Nucleolar and coiled-body phosphoprotein 1 isoform X1 (Nolc1) in Cricetulus griseus

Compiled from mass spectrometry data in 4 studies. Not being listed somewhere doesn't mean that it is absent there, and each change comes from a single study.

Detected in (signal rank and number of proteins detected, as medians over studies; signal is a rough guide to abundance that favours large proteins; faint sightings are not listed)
  CHO-K1 cells; no. 520 of 3700 (4 studies, 290 to 1500)
  CHO-K1GS cells; no. 1000 of 4700 (1 study)

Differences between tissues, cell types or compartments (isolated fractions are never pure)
  small extracellular vesicles vs soluble host cell protein, late death phase, in Cricetulus griseus CHO-K1 cells: 170× lower (n=2)